SIKE1 – Suppressor of IKBKE 1 in Homo sapiens

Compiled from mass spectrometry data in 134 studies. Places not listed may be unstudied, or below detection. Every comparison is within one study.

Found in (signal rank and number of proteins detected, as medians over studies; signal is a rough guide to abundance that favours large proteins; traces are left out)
  OCI-AML3 cells | no. 1300 of 2900 (1 study)
  colon organoids | no. 2100 of 6800 (1 study)
  colon cancer cells | no. 2400 of 6100 (1 study)
  leukemic stem/progenitor cells | no. 2900 of 7800 (1 study)
  LPS141 cells | no. 2800 of 6600 (1 study)
  THP-1 macrophages (Homo sapiens with Vaccinia virus) | no. 3000 of 7200 (1 study)
  JJN-3 cells | no. 3300 of 8400 (1 study)
  neutrophils | no. 2300 of 3800 (2 studies, 1600 to 2900)
  iPSC-derived cardiomyocytes | no. 4000 of 11000 (1 study)
  mobilized peripheral blood CD34+ cells | no. 3500 of 8300 (1 study)
  cultured breast cell line | no. 3200 of 6900 (1 study)
  THP-1 macrophages | no. 3100 of 6300 (2 studies, 2800 to 3400)
  cancer cell lines | no. 3400 of 7300 (1 study)
  peripheral blood leukocytes | no. 2500 of 4100 (1 study)
  induced pluripotent stem cells | no. 3600 of 8000 (5 studies, 3200 to 6100)
  blood platelets | no. 2700 of 4100 (1 study)
  AML cells | no. 3300 of 6000 (1 study)
  MCF-7 cells | no. 3800 of 7800 (9 studies, middle half 3100 to 4600)
  peripheral blood mononuclear cells | no. 3400 of 6300 (2 studies, 3100 to 3700)
  T-ALL cells | no. 3700 of 7500 (1 study)
  OVCAR-8 cells | no. 3500 of 6600 (1 study)
  KBM-7 cells | no. 3800 of 7500 (1 study)
  MD55A3 cells | no. 3900 of 7700 (1 study)
  CD4+ T cells | no. 4000 of 7700 (2 studies, 3100 to 4800)
  RKO cells | no. 3800 of 7000 (1 study)
  K029A cells | no. 3600 of 6300 (1 study)
  pleura | no. 3400 of 5500 (1 study)
  Ramos cells | no. 3800 of 6800 (1 study)
  NCI-H929 cells | no. 4300 of 8500 (1 study)
  MDA-MB-231 cells | no. 4600 of 9300 (5 studies, 3900 to 6500)
  jejunal enterocytes | no. 3700 of 6200 (1 study)
  Jurkat cells | no. 4200 of 7600 (6 studies, 1900 to 6100)
  bone marrow plasma cells | no. 3700 of 5900 (1 study)
  HEK293T cells | no. 4200 of 7600 (7 studies, 1800 to 5700)
  N/TERT-1 keratinocytes | no. 4100 of 6900 (1 study)
  K562 cells | no. 4100 of 7100 (5 studies, 1800 to 4500)
  U937 cells | no. 4100 of 6800 (2 studies, 3700 to 4400)
  peripheral blood AML blasts | no. 3700 of 5500 (1 study)
  HEK293 cells | no. 4600 of 8200 (13 studies, middle half 4200 to 5800)
  peripheral blood leukemia cells | no. 3800 of 5500 (1 study)
  BT-20 cells | no. 4600 of 8100 (1 study)
  NCI-H2030 cells | no. 4100 of 6200 (1 study)
  OCI-Ly1 cells | no. 4600 of 7900 (1 study)
  MM.1S cells | no. 4600 of 7600 (2 studies, 3400 to 5700)
  LP-1 cells | no. 4700 of 8100 (1 study)
  lymphoma cell lines | no. 5000 of 9100 (1 study)
  MCF7 and T47D cells | no. 4500 of 7400 (1 study)
  CD34+ hematopoietic stem/progenitor cells | no. 4400 of 7000 (1 study)
  U2OS cells | no. 4900 of 8700 (3 studies, 4900 to 6200)
  MCF10A cells | no. 4800 of 8400 (2 studies, 3500 to 6200)
  HFFF-TERT fibroblasts (Homo sapiens with Human betaherpesvirus 5) | no. 4700 of 7800 (1 study)
  iPSC-derived neuronal cells | no. 4700 of 7600 (1 study)
  MV4-11 cells | no. 4900 of 8400 (2 studies, 4500 to 5300)
  MIA PaCa-2 cells | no. 4500 of 7000 (1 study)
  embryonic stem cells | no. 4500 of 7100 (2 studies, 3500 to 5500)
  EBC-1 cells | no. 4500 of 7100 (1 study)
  SK-MEL-2 cells | no. 4400 of 6600 (1 study)
  HMC3 cells | no. 4900 of 8100 (2 studies, 4200 to 5600)
  KCNR cells | no. 5100 of 8700 (1 study)
  A375 cells | no. 4900 of 7900 (2 studies, 3500 to 6200)
  QBI-293 cells | no. 4600 of 7000 (1 study)
  iPSC-derived microglia | no. 4400 of 6500 (1 study)
  skin organoid epidermis | no. 4700 of 7100 (1 study)
  embryoid bodies | no. 5300 of 9000 (1 study)
  DLD-1 cells | no. 5400 of 9300 (2 studies, 4800 to 6100)
  MDA-MB-468 cells | no. 5800 of 11000 (1 study)
  HAP1 cells | no. 4800 of 7300 (2 studies, 4700 to 4900)
  hESC-derived organoids | no. 4800 of 7200 (1 study)
  ARPE-19 cells | no. 5200 of 8300 (1 study)
  MAST109 cells | no. 5400 of 8700 (1 study)
  SH-SY5Y cells | no. 5600 of 9400 (3 studies, 5300 to 6300)
  HEK293 Flp-In cells | no. 5300 of 8400 (1 study)
  valve interstitial cells | no. 5100 of 7600 (1 study)
  induced neurons | no. 5200 of 7800 (2 studies, 3800 to 6500)
  Flp-In 293 cells | no. 5100 of 7700 (1 study)
  GSC456 glioblastoma stem cells | no. 4900 of 7000 (1 study)
  HT-29 cells | no. 5300 of 8300 (2 studies, 4400 to 6300)
  lentoid bodies | no. 5500 of 8700 (1 study)
  LS1034 cells | no. 5300 of 7900 (1 study)
  1321N1 cells | no. 6300 of 11000 (1 study)
  Huh7 cells | no. 6300 of 11000 (1 study)
  iPSC-derived dopaminergic neurons | no. 5700 of 8800 (1 study)
  iPSC-derived neural cells | no. 5600 of 8300 (1 study)
  HCT116 cells | no. 5600 of 8300 (3 studies, 3900 to 6900)
  LS180 cells | no. 6500 of 11000 (1 study)
  foreskin fibroblasts | no. 5900 of 9000 (1 study)
  kidney tubular epithelial cells | no. 6000 of 9200 (1 study)
  Mast97 cells | no. 5900 of 8700 (1 study)
  T-REx-293 cells | no. 6200 of 8900 (1 study)
  HepG2 cells | no. 6300 of 9000 (2 studies, 5900 to 6600)
  SK-MEL-28 cells | no. 7200 of 11000 (1 study)

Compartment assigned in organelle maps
  cytosol, including cytoskeleton | HCC827 cells, NCI-H322 cells
  endoplasmic reticulum (UniProt gives cytoplasm) | HEK293 cells, iNeurons
  cytosol | SGBS preadipocytes

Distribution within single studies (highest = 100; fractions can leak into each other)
  LCC2 cells 100, MCF7 cells 92, HCC1937 cells 76, HCC1954 cells 64, down to HCC1187 cells 44
  Jurkat cells 100, P12-ICHIKAWA cells 80, DND-41 cells 78, MOLT-17 cells 76, down to COG-LL-394h cells 20

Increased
  SARS-CoV-2 infection vs mock, both vehicle-treated — primary normal human bronchial epithelial cells (NHBE) grown in culture — quantified only in SARS-CoV-2 vehicle (n=6)
  14 days of differentiation (PBS) vs undifferentiated — human neural stem cells differentiated in culture for 14 days vs human neural stem cells in culture — 2.2x (n=3)
  orthochromatic stage vs polychromatophilic stage — FACS-sorted erythroid cells from in vitro differentiation of human CD34+ hematopoietic stem and progenitor cells — 1.9x (n=4)
  gefitinib-resistant HCC827/GR vs parental HCC827 — human HCC827 lung adenocarcinoma cells — 1.7x (n=3)
  MG132 (from 2 h after infection) vs no MG132, in vaccinia virus infection at 12 h — human HFFF-TERT fibroblasts — 1.3x (n=3)
  PHD2 and GSTP1 double knockout vs control — human HT29 colorectal cancer cells — 1.6x (n=3)
  day 7 of neuronal induction vs undifferentiated iPSCs — human iPSC-derived cells carrying doxycycline-inducible NGN2, cultured feeder-free — 1.5x (n=3)
  day 14 of neuronal induction vs undifferentiated iPSCs — human iPSC-derived cells carrying doxycycline-inducible NGN2, cultured feeder-free — 1.8x (n=3)
  FGF2 (24 h) vs control — human MCF-7 breast cancer cells — 6.5x (n=3)
  3 nM carfilzomib (16 h) vs DMSO — human OPM2 multiple myeloma cells — 1.5x (n=3)

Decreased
  EBV infection (14 days) vs uninfected — primary B cells isolated from human peripheral blood and cultured — 1.3x (n=3)
  EBV infection (28 days) vs uninfected — primary B cells isolated from human peripheral blood and cultured — 1.4x (n=3)
  indisulam (24 h) vs DMSO — human HCT116 cells — 1.9x (n=6)
  BI03058451 (1 µM, 24 h) vs DMSO — human HEK293 cells — 1.3x (n=3)
  tamoxifen-resistant (TAMR) vs parental, both serum-starved and unstimulated — human MCF7 breast cancer cells — 2x (n=3)
  CASP3 shRNA vs scrambled shRNA, 3 days after transduction — human MDA-MB-231 breast cancer cells — 1.4x (n=2)

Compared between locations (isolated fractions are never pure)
  nucleus vs cytosol, resting cells — Homo sapiens CD4+ T cells — 2.9x higher (n=3)
  HT-29 cells vs iPSCs — Homo sapiens — 1.5x lower (n=3)
  hiPS cells vs HEK293 cells, both carrying inducible KRAB-dCas9 — Homo sapiens — 3.7x lower (n=3)
  nucleus vs cytosol — human neural stem cells — 1.6x higher (n=4)